Title: Protein content of human colorectal cancer patient-derived organoid cells [1-374 of 2999]

Cells from a colorectal cancer organoid line derived from a patient tumour were lysed whole and their proteins measured by label-free mass spectrometry. Organoids are grown embedded in a basement-membrane gel, so traces of that matrix can be carried into the cell pellet.

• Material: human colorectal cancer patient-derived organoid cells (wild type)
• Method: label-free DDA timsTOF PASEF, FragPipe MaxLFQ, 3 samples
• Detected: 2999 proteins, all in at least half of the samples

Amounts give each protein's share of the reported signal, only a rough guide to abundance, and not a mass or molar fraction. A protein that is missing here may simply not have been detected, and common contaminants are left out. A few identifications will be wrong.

• Actin, cytoplasmic 1 (ACTB) [2%]
• Histone H2B type 1-K (H2BC12) [1.6%]
• Histone H2A type 1-D (H2AC7) [1.5%]
• Keratin, type II cytoskeletal 8 (KRT8) [1.4%]
• Keratin, type I cytoskeletal 19 (KRT19) [1.3%]
• Actin, cytoplasmic 2 (ACTG1) [1.1%]
• Glyceraldehyde-3-phosphate dehydrogenase (GAPDH) [1%]
• Thymosin beta-10 (TMSB10) [1%]
• Histone H4 (H4C1) [0.82%]
• Thymosin beta-4 (TMSB4X) [0.64%]
• Peroxiredoxin-1 (PRDX1) [0.63%]
• Elongation factor 2 (EEF2) [0.59%]
• 14-3-3 protein epsilon (YWHAE) [0.58%]
• Alpha-actinin-4 (ACTN4) [0.57%]
• Annexin A2 (ANXA2) [0.56%]
• Pyruvate kinase PKM (PKM) [0.53%]
• Cofilin-1 (CFL1) [0.51%]
• Nucleophosmin (NPM1) [0.49%]
• Tubulin alpha-4A chain (TUBA4A) [0.49%]
• Acyl-CoA-binding protein (DBI) [0.48%]
• Prelamin-A/C (LMNA) [0.43%]
• Heterogeneous nuclear ribonucleoprotein A1 (HNRNPA1) [0.41%]
• Keratin, type I cytoskeletal 18 (KRT18) [0.38%]
• Protein S100-A10 (S100A10) [0.37%]
• L-lactate dehydrogenase B chain (LDHB) [0.35%]
• Elongation factor 1-alpha 1 (EEF1A1) [0.35%]
• Calmodulin-1 (CALM1) [0.35%]
• Heat shock protein HSP 90-beta (HSP90AB1) [0.35%]
• Heat shock cognate 71 kDa protein (HSPA8) [0.33%]
• Heat shock protein HSP 90-alpha (HSP90AA1) [0.33%]
• Anterior gradient protein 2 homolog (AGR2) [0.33%]
• 14-3-3 protein zeta/delta (YWHAZ) [0.33%]
• 10 kDa heat shock protein, mitochondrial (HSPE1) [0.32%]
• Heterogeneous nuclear ribonucleoproteins A2/B1 (HNRNPA2B1) [0.32%]
• Nucleoside diphosphate kinase B (NME2) [0.31%]
• Nucleosome assembly protein 1-like 1 (NAP1L1) [0.3%]
• Endoplasmic reticulum chaperone BiP (HSPA5) [0.29%]
• ATP synthase F(1) complex subunit beta, mitochondrial (ATP5F1B) [0.29%]
• Prostaglandin E synthase 3 (PTGES3) [0.29%]
• Glutathione S-transferase P (GSTP1) [0.28%]
• Prothymosin alpha (PTMA) [0.28%]
• Malate dehydrogenase, mitochondrial (MDH2) [0.28%]
• Serine/arginine-rich splicing factor 2 (SRSF2) [0.27%]
• 60 kDa heat shock protein, mitochondrial (HSPD1) [0.27%]
• High mobility group protein B1 (HMGB1) [0.26%]
• Tubulin beta chain (TUBB) [0.25%]
• ADP-ribosylation factor 3 (ARF3) [0.24%]
• Calreticulin (CALR) [0.23%]
• Isocitrate dehydrogenase [NADP] cytoplasmic (IDH1) [0.23%]
• NAD(P)H dehydrogenase [quinone] 1 (NQO1) [0.22%]
• Myosin-9 (MYH9) [0.22%]
• E3 ubiquitin-protein ligase UBR4 (UBR4) [0.22%]
• Nidogen-1 (NID1) [0.21%]
• Peptidyl-prolyl cis-trans isomerase A (PPIA) [0.2%]
• Adenosylhomocysteinase (AHCY) [0.2%]
• Protein S100-A6 (S100A6) [0.2%]
• Endoplasmin (HSP90B1) [0.2%]
• Large ribosomal subunit protein P2 (RPLP2) [0.19%]
• High mobility group protein HMG-I/HMG-Y (HMGA1) [0.19%]
• Glucose-6-phosphate isomerase (GPI) [0.19%]
• L-lactate dehydrogenase A chain (LDHA) [0.19%]
• Non-selective voltage-gated ion channel VDAC1 (VDAC1) [0.18%]
• Isocitrate dehydrogenase [NADP], mitochondrial (IDH2) [0.18%]
• Protein disulfide-isomerase (P4HB) [0.18%]
• Histone H3-7 (H3-7) [0.18%]
• Phosphoglycerate kinase 1 (PGK1) [0.18%]
• T-complex protein 1 subunit epsilon (CCT5) [0.18%]
• Peptidyl-prolyl cis-trans isomerase B (PPIB) [0.18%]
• Cathepsin B (CTSB) [0.18%]
• Enoyl-CoA hydratase, mitochondrial (ECHS1) [0.18%]
• Small ribosomal subunit protein eS12 (RPS12) [0.18%]
• Fructose-bisphosphate aldolase A (ALDOA) [0.18%]
• Small ribosomal subunit protein RACK1 (RACK1) [0.17%]
• Protein disulfide-isomerase A3 (PDIA3) [0.17%]
• Eukaryotic translation initiation factor 5A-1 (EIF5A) [0.17%]
• Alpha-enolase (ENO1) [0.17%]
• Aldo-keto reductase family 1 member C3 (AKR1C3) [0.17%]
• Complement component 1 Q subcomponent-binding protein, mitochondrial (C1QBP) [0.16%]
• Heterogeneous nuclear ribonucleoprotein A3 (HNRNPA3) [0.16%]
• Histone H3.1 (H3C1) [0.16%]
• Thioredoxin (TXN) [0.15%]
• Profilin-1 (PFN1) [0.15%]
• 14-3-3 protein beta/alpha (YWHAB) [0.15%]
• Nucleolin (NCL) [0.15%]
• Adenylate kinase 2, mitochondrial (AK2) [0.15%]
• Aldehyde dehydrogenase, mitochondrial (ALDH2) [0.14%]
• GDP-mannose 4,6 dehydratase (GMDS) [0.14%]
• Small ribosomal subunit protein uS2 (RPSA) [0.14%]
• Vacuolar protein sorting-associated protein 33B (VPS33B) [0.14%]
• Large ribosomal subunit protein uL5 (RPL11) [0.14%]
• Ezrin (EZR) [0.14%]
• Rho GDP-dissociation inhibitor 1 (ARHGDIA) [0.14%]
• Transitional endoplasmic reticulum ATPase (VCP) [0.14%]
• Phosphatidylethanolamine-binding protein 1 (PEBP1) [0.14%]
• Reticulocalbin-1 (RCN1) [0.14%]
• Transgelin-2 (TAGLN2) [0.14%]
• Dihydrolipoyl dehydrogenase, mitochondrial (DLD) [0.14%]
• Eukaryotic initiation factor 4A-I (EIF4A1) [0.13%]
• Chromobox protein homolog 3 (CBX3) [0.13%]
• Large ribosomal subunit protein eL32 (RPL32) [0.13%]
• Histone H2B type 1-J (H2BC11) [0.13%]
• Dihydropyrimidinase-related protein 2 (DPYSL2) [0.13%]
• Cystatin-B (CSTB) [0.13%]
• Fatty acid synthase (FASN) [0.13%]
• Annexin A1 (ANXA1) [0.13%]
• Phosphoglycerate mutase 1 (PGAM1) [0.13%]
• Nucleoside diphosphate kinase A (NME1) [0.13%]
• Large ribosomal subunit protein uL10 (RPLP0) [0.13%]
• GTP-binding nuclear protein Ran (RAN) [0.13%]
• Heat shock 70 kDa protein 1A (HSPA1A) [0.13%]
• Filamin-A (FLNA) [0.13%]
• T-complex protein 1 subunit zeta (CCT6A) [0.12%]
• Filamin-B (FLNB) [0.12%]
• Malate dehydrogenase, cytoplasmic (MDH1) [0.12%]
• Galectin-1 (LGALS1) [0.12%]
• Villin-1 (VIL1) [0.12%]
• Transketolase (TKT) [0.12%]
• Myosin regulatory light chain 12B (MYL12B) [0.12%]
• UDP-glucose 6-dehydrogenase (UGDH) [0.12%]
• Protein S100-P (S100P) [0.12%]
• Myosin light polypeptide 6 (MYL6) [0.11%]
• Heterogeneous nuclear ribonucleoprotein F (HNRNPF) [0.11%]
• Small ribosomal subunit protein eS1 (RPS3A) [0.11%]
• Parkinson disease protein 7 (PARK7) [0.11%]
• Proliferation-associated protein 2G4 (PA2G4) [0.11%]
• D-3-phosphoglycerate dehydrogenase (PHGDH) [0.11%]
• ATP-dependent 6-phosphofructokinase, muscle type (PFKM) [0.11%]
• Ras-related protein Rab-11B (RAB11B) [0.11%]
• Costars family protein ABRACL (ABRACL) [0.11%]
• Myoferlin (MYOF) [0.11%]
• Heterogeneous nuclear ribonucleoprotein M (HNRNPM) [0.11%]
• Condensin complex subunit 1 (NCAPD2) [0.11%]
• Heterogeneous nuclear ribonucleoprotein H (HNRNPH1) [0.11%]
• SERPINE1 mRNA-binding protein 1 (SERBP1) [0.11%]
• Heterogeneous nuclear ribonucleoprotein K (HNRNPK) [0.11%]
• Stress-70 protein, mitochondrial (HSPA9) [0.1%]
• Actin-related protein 2/3 complex subunit 1B (ARPC1B) [0.1%]
• Heterogeneous nuclear ribonucleoprotein L (HNRNPL) [0.1%]
• Interleukin enhancer-binding factor 3 (ILF3) [0.1%]
• 6-phosphogluconate dehydrogenase, decarboxylating (PGD) [0.1%]
• Hsc70-interacting protein (ST13) [0.1%]
• Ubiquitin-ribosomal protein eS31 fusion protein (RPS27A) [0.1%]
• Cullin-associated NEDD8-dissociated protein 1 (CAND1) [0.1%]
• Bifunctional purine biosynthesis protein ATIC (ATIC) [0.099%]
• Major vault protein (MVP) [0.098%]
• Superoxide dismutase [Cu-Zn] (SOD1) [0.096%]
• Large ribosomal subunit protein uL18 (RPL5) [0.096%]
• NADH dehydrogenase [ubiquinone] iron-sulfur protein 5 (NDUFS5) [0.096%]
• Peroxiredoxin-6 (PRDX6) [0.096%]
• Nascent polypeptide-associated complex subunit alpha, muscle-specific form (NACA) [0.095%]
• Plectin (PLEC) [0.094%]
• Catechol O-methyltransferase (COMT) [0.093%]
• Glycogen phosphorylase, brain form (PYGB) [0.093%]
• Peptidyl-prolyl cis-trans isomerase FKBP1B (FKBP1B) [0.093%]
• Annexin A3 (ANXA3) [0.093%]
• Glucose-6-phosphate 1-dehydrogenase (G6PD) [0.093%]
• Macrophage migration inhibitory factor (MIF) [0.092%]
• Small nuclear ribonucleoprotein-associated proteins B and B' (SNRPB) [0.092%]
• Leukocyte elastase inhibitor (SERPINB1) [0.092%]
• Tropomyosin alpha-3 chain (TPM3) [0.091%]
• Hepatoma-derived growth factor (HDGF) [0.091%]
• Small ribosomal subunit protein uS7 (RPS5) [0.09%]
• Adenosine 5'-monophosphoramidase HINT1 (HINT1) [0.089%]
• Peroxiredoxin-2 (PRDX2) [0.088%]
• X-ray repair cross-complementing protein 6 (XRCC6) [0.088%]
• Small nuclear ribonucleoprotein Sm D2 (SNRPD2) [0.088%]
• Annexin A5 (ANXA5) [0.088%]
• Calpastatin (CAST) [0.088%]
• Cytochrome b-c1 complex subunit 1, mitochondrial (UQCRC1) [0.087%]
• Spectrin alpha chain, non-erythrocytic 1 (SPTAN1) [0.087%]
• Translationally-controlled tumor protein (TPT1) [0.087%]
• Actin, alpha skeletal muscle (ACTA1) [0.087%]
• High mobility group protein B2 (HMGB2) [0.086%]
• Testin (TES) [0.085%]
• Large ribosomal subunit protein uL1 (RPL10A) [0.085%]
• Small nuclear ribonucleoprotein Sm D1 (SNRPD1) [0.085%]
• Large ribosomal subunit protein eL27 (RPL27) [0.085%]
• 14-3-3 protein sigma (SFN) [0.084%]
• Dihydroxyacetone phosphate acyltransferase (GNPAT) [0.084%]
• Cysteine-rich protein 1 (CRIP1) [0.084%]
• Inactive tyrosine-protein kinase 7 (PTK7) [0.084%]
• Sorbitol dehydrogenase (SORD) [0.084%]
• Triosephosphate isomerase (TPI1) [0.084%]
• Actin-related protein 3 (ACTR3) [0.083%]
• Gelsolin (GSN) [0.083%]
• Cytochrome c (CYCS) [0.083%]
• Myotrophin (MTPN) [0.083%]
• Tubulin beta-4B chain (TUBB4B) [0.083%]
• Signal recognition particle 14 kDa protein (SRP14) [0.082%]
• Cytochrome b-c1 complex subunit 2, mitochondrial (UQCRC2) [0.082%]
• Elongation factor 1-gamma (EEF1G) [0.082%]
• Polypyrimidine tract-binding protein 1 (PTBP1) [0.082%]
• Hydroxyacyl-coenzyme A dehydrogenase, mitochondrial (HADH) [0.082%]
• Glycogen phosphorylase, liver form (PYGL) [0.082%]
• Elongation factor 1-beta (EEF1B2) [0.081%]
• T-complex protein 1 subunit beta (CCT2) [0.081%]
• Spliceosome RNA helicase DDX39B (DDX39B) [0.08%]
• WD repeat-containing protein 1 (WDR1) [0.08%]
• Large ribosomal subunit protein uL30 (RPL7) [0.08%]
• Destrin (DSTN) [0.08%]
• B-cell receptor-associated protein 31 (BCAP31) [0.079%]
• Non-selective voltage-gated ion channel VDAC2 (VDAC2) [0.079%]
• Programmed cell death protein 6 (PDCD6) [0.079%]
• Poly(rC)-binding protein 1 (PCBP1) [0.079%]
• Protein disulfide-isomerase A6 (PDIA6) [0.079%]
• Spectrin beta chain, non-erythrocytic 1 (SPTBN1) [0.078%]
• Transmembrane emp24 domain-containing protein 2 (TMED2) [0.078%]
• Histone H2A.Z (H2AZ1) [0.078%]
• Large ribosomal subunit protein eL30 (RPL30) [0.078%]
• Splicing factor, proline- and glutamine-rich (SFPQ) [0.077%]
• Aspartyl/asparaginyl beta-hydroxylase (ASPH) [0.077%]
• Clathrin heavy chain 1 (CLTC) [0.077%]
• Tropomyosin alpha-4 chain (TPM4) [0.076%]
• Stress-induced-phosphoprotein 1 (STIP1) [0.076%]
• ATP synthase F(1) complex subunit alpha, mitochondrial (ATP5F1A) [0.076%]
• Cytochrome c1, heme protein, mitochondrial (CYC1) [0.076%]
• Protein disulfide-isomerase A4 (PDIA4) [0.076%]
• Galectin-3 (LGALS3) [0.076%]
• Neutral alpha-glucosidase AB (GANAB) [0.075%]
• Small nuclear ribonucleoprotein F (SNRPF) [0.075%]
• Inorganic pyrophosphatase (PPA1) [0.075%]
• Tubulin beta-4A chain (TUBB4A) [0.075%]
• Thiosulfate sulfurtransferase (TST) [0.074%]
• Vesicle-associated membrane protein 3 (VAMP3) [0.074%]
• Serine/arginine-rich splicing factor 1 (SRSF1) [0.074%]
• T-complex protein 1 subunit gamma (CCT3) [0.074%]
• Bifunctional phosphoribosylaminoimidazole carboxylase/phosphoribosylaminoimidazole succinocarboxamide synthetase (PAICS) [0.074%]
• T-complex protein 1 subunit delta (CCT4) [0.074%]
• Signal recognition particle 9 kDa protein (SRP9) [0.074%]
• Non-POU domain-containing octamer-binding protein (NONO) [0.073%]
• Leukotriene A-4 hydrolase (LTA4H) [0.073%]
• Tubulin-specific chaperone A (TBCA) [0.073%]
• Thioredoxin-dependent peroxide reductase, mitochondrial (PRDX3) [0.073%]
• 14-3-3 protein theta (YWHAQ) [0.072%]
• Rab GDP dissociation inhibitor beta (GDI2) [0.072%]
• Histone-binding protein RBBP4 (RBBP4) [0.072%]
• Galectin-4 (LGALS4) [0.072%]
• Solute carrier family 26 member 6 (SLC26A6) [0.071%]
• Signal transducing adapter molecule 1 (STAM) [0.071%]
• Alpha-actinin-1 (ACTN1) [0.071%]
• Calnexin (CANX) [0.071%]
• Mitochondrial 2-oxoglutarate/malate carrier protein (SLC25A11) [0.07%]
• Small ribosomal subunit protein uS8 (RPS15A) [0.07%]
• Annexin A4 (ANXA4) [0.07%]
• Nucleosome assembly protein 1-like 4 (NAP1L4) [0.07%]
• Liprin-beta-1 (PPFIBP1) [0.07%]
• Septin-11 (SEPTIN11) [0.069%]
• ADP/ATP translocase 2 (SLC25A5) [0.069%]
• Cell division control protein 42 homolog (CDC42) [0.069%]
• Acetyl-coenzyme A synthetase 2-like, mitochondrial (ACSS1) [0.069%]
• Golgi membrane protein 1 (GOLM1) [0.069%]
• Transaldolase (TALDO1) [0.068%]
• Cytochrome b-c1 complex subunit 7 (UQCRB) [0.068%]
• Ras-related protein Rap-1b (RAP1B) [0.068%]
• Cell cycle and apoptosis regulator protein 2 (CCAR2) [0.068%]
• Heterogeneous nuclear ribonucleoprotein D0 (HNRNPD) [0.068%]
• Programmed cell death protein 5 (PDCD5) [0.068%]
• Alpha-endosulfine (ENSA) [0.068%]
• 14-3-3 protein eta (YWHAH) [0.067%]
• LIM and SH3 domain protein 1 (LASP1) [0.067%]
• Thioredoxin reductase 1, cytoplasmic (TXNRD1) [0.067%]
• Ribosomal protein eS27-like (RPS27L) [0.067%]
• Serpin B5 (SERPINB5) [0.067%]
• Large ribosomal subunit protein uL3 (RPL3) [0.067%]
• Proteasome subunit beta type-7 (PSMB7) [0.066%]
• Eukaryotic translation initiation factor 6 (EIF6) [0.066%]
• Peptidyl-prolyl cis-trans isomerase FKBP1A (FKBP1A) [0.066%]
• Malectin (MLEC) [0.066%]
• Lipid droplet-associated hydrolase (LDAH) [0.066%]
• Glutathione reductase, mitochondrial (GSR) [0.066%]
• Aconitate hydratase, mitochondrial (ACO2) [0.066%]
• Large ribosomal subunit protein eL38 (RPL38) [0.065%]
• Scaffold attachment factor B1 (SAFB) [0.065%]
• Serine/threonine-protein phosphatase 2A 65 kDa regulatory subunit A alpha isoform (PPP2R1A) [0.065%]
• Succinate dehydrogenase [ubiquinone] flavoprotein subunit, mitochondrial (SDHA) [0.065%]
• Heterogeneous nuclear ribonucleoprotein U (HNRNPU) [0.065%]
• Phosphorylase b kinase regulatory subunit alpha, skeletal muscle isoform (PHKA1) [0.065%]
• Integrin alpha-6 (ITGA6) [0.064%]
• Laminin subunit alpha-2 (LAMA2) [0.064%]
• UMP-CMP kinase (CMPK1) [0.064%]
• Histone H2A type 2-C (H2AC20) [0.064%]
• Reticulon-4 (RTN4) [0.063%]
• Small ribosomal subunit protein uS10 (RPS20) [0.063%]
• N(G),N(G)-dimethylarginine dimethylaminohydrolase 1 (DDAH1) [0.063%]
• PEST proteolytic signal-containing nuclear protein (PCNP) [0.063%]
• Heterogeneous nuclear ribonucleoproteins C1/C2 (HNRNPC) [0.063%]
• Unconventional myosin-Ib (MYO1B) [0.062%]
• T-complex protein 1 subunit alpha (TCP1) [0.062%]
• ATP-dependent 6-phosphofructokinase, liver type (PFKL) [0.062%]
• Serine/threonine-protein phosphatase PP1-beta catalytic subunit (PPP1CB) [0.062%]
• Coronin-1C (CORO1C) [0.062%]
• Cytoskeleton-associated protein 4 (CKAP4) [0.061%]
• Lupus La protein (SSB) [0.061%]
• Elongation factor Tu, mitochondrial (TUFM) [0.061%]
• Protein phosphatase Slingshot homolog 3 (SSH3) [0.061%]
• 3-mercaptopyruvate sulfurtransferase (MPST) [0.061%]
• Glutathione S-transferase omega-1 (GSTO1) [0.061%]
• 26S proteasome non-ATPase regulatory subunit 9 (PSMD9) [0.06%]
• Transcription intermediary factor 1-beta (TRIM28) [0.06%]
• Aspartate aminotransferase, cytoplasmic (GOT1) [0.06%]
• Glucosidase 2 subunit beta (PRKCSH) [0.06%]
• Protein S100-A11 (S100A11) [0.06%]
• Electron transfer flavoprotein subunit alpha, mitochondrial (ETFA) [0.06%]
• Actin-related protein 2 (ACTR2) [0.06%]
• Transforming protein RhoA (RHOA) [0.06%]
• Apoptosis inhibitor 5 (API5) [0.06%]
• Adenylate kinase isoenzyme 1 (AK1) [0.06%]
• T-complex protein 1 subunit eta (CCT7) [0.059%]
• Small ribosomal subunit protein uS17 (RPS11) [0.059%]
• Adenylyl cyclase-associated protein 1 (CAP1) [0.059%]
• General vesicular transport factor p115 (USO1) [0.059%]
• Interleukin enhancer-binding factor 2 (ILF2) [0.059%]
• Cytochrome c oxidase copper chaperone (COX17) [0.059%]
• Epithelial cell adhesion molecule (EPCAM) [0.059%]
• 14 kDa phosphohistidine phosphatase (PHPT1) [0.059%]
• ELAV-like protein 1 (ELAVL1) [0.059%]
• Very-long-chain enoyl-CoA reductase (TECR) [0.059%]
• Heterogeneous nuclear ribonucleoprotein Q (SYNCRIP) [0.058%]
• Integrin beta-4 (ITGB4) [0.058%]
• Alanine--tRNA ligase, cytoplasmic (AARS1) [0.058%]
• Y-box-binding protein 1 (YBX1) [0.058%]
• 3-hydroxyacyl-CoA dehydrogenase type-2 (HSD17B10) [0.057%]
• Eukaryotic translation initiation factor 4B (EIF4B) [0.057%]
• Calpain-1 catalytic subunit (CAPN1) [0.057%]
• ADP-ribosylation factor 6 (ARF6) [0.057%]
• Large ribosomal subunit protein eL15 (RPL15) [0.056%]
• T-complex protein 1 subunit theta (CCT8) [0.056%]
• Large ribosomal subunit protein eL21 (RPL21) [0.056%]
• Far upstream element-binding protein 2 (KHSRP) [0.056%]
• F-actin-capping protein subunit beta (CAPZB) [0.056%]
• ATP-dependent 6-phosphofructokinase, platelet type (PFKP) [0.056%]
• 4-galactosyl-N-acetylglucosaminide 3-alpha-L-fucosyltransferase FUT5 (FUT5) [0.055%]
• Inorganic pyrophosphatase 2, mitochondrial (PPA2) [0.055%]
• Dynein light chain 2, cytoplasmic (DYNLL2) [0.055%]
• Myeloid-derived growth factor (MYDGF) [0.055%]
• Small ribosomal subunit protein eS19 (RPS19) [0.055%]
• Large ribosomal subunit protein uL22 (RPL17) [0.055%]
• Cysteine and glycine-rich protein 1 (CSRP1) [0.055%]
• Ras-related protein Rab-10 (RAB10) [0.055%]
• Ubiquitin-like modifier-activating enzyme 1 (UBA1) [0.055%]
• 26S proteasome non-ATPase regulatory subunit 2 (PSMD2) [0.055%]
• Peroxiredoxin-5, mitochondrial (PRDX5) [0.054%]
• Glutamate dehydrogenase 1, mitochondrial (GLUD1) [0.054%]
• C-1-tetrahydrofolate synthase, cytoplasmic (MTHFD1) [0.054%]
• Core histone macro-H2A.1 (MACROH2A1) [0.054%]
• Actin-related protein 2/3 complex subunit 2 (ARPC2) [0.054%]
• Small ribosomal subunit protein uS15 (RPS13) [0.054%]
• ADP-ribosylation factor-like protein 1 (ARL1) [0.053%]
• NADH-cytochrome b5 reductase 3 (CYB5R3) [0.053%]
• X-ray repair cross-complementing protein 5 (XRCC5) [0.053%]
• Catenin beta-1 (CTNNB1) [0.053%]
• Vesicular integral-membrane protein VIP36 (LMAN2) [0.053%]
• Galectin-3-binding protein (LGALS3BP) [0.053%]
• KH domain-containing, RNA-binding, signal transduction-associated protein 1 (KHDRBS1) [0.053%]
• Protein FAM98B (FAM98B) [0.053%]
• Large ribosomal subunit protein uL2 (RPL8) [0.053%]
• Acetyl-CoA acetyltransferase, cytosolic (ACAT2) [0.053%]
• U1 small nuclear ribonucleoprotein A (SNRPA) [0.052%]
• Annexin A6 (ANXA6) [0.052%]
• Matrin-3 (MATR3) [0.052%]
• Obg-like ATPase 1 (OLA1) [0.052%]
• Translin (TSN) [0.052%]
• Glutathione S-transferase 3, mitochondrial (MGST3) [0.052%]
• rRNA 2'-O-methyltransferase fibrillarin (FBL) [0.051%]
• Tubulin--tyrosine ligase-like protein 12 (TTLL12) [0.051%]
• Trifunctional enzyme subunit beta, mitochondrial (HADHB) [0.051%]
• Echinoderm microtubule-associated protein-like 4 (EML4) [0.051%]
• Activated RNA polymerase II transcriptional coactivator p15 (SUB1) [0.051%]
• Farnesyl pyrophosphate synthase (FDPS) [0.051%]
• Protein SET (SET) [0.051%]
• Heterogeneous nuclear ribonucleoprotein A/B (HNRNPAB) [0.051%]
• Rho-associated protein kinase 2 (ROCK2) [0.051%]
• RNA-binding motif protein, X chromosome (RBMX) [0.05%]
• Medium-chain acyl-CoA ligase ACSF2, mitochondrial (ACSF2) [0.05%]

The epithelial keratins KRT8, KRT19 and KRT18 rank high alongside actins, histones and glycolytic enzymes, as expected for a carcinoma of simple epithelium. AGR2, a protein disulfide isomerase-family protein typical of intestinal secretory and mucinous tumour cells, also sits among the most abundant proteins.